**napA – Periplasmic nitrate reductase, Campylobacter jejuni [Q9PPD9]**

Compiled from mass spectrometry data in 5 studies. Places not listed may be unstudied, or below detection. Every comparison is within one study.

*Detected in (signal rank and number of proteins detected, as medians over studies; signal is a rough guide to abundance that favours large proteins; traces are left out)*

- cultured cells [no. 23 of 1100 (3 studies, 10 to 99)]
- cultured cells (Campylobacter jejuni with Lactococcus lactis) [no. 31 of 170 (1 study)]

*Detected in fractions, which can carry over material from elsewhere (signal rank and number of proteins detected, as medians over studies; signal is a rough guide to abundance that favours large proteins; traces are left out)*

- cultured cells, periplasm [no. 3 of 330 (1 study)]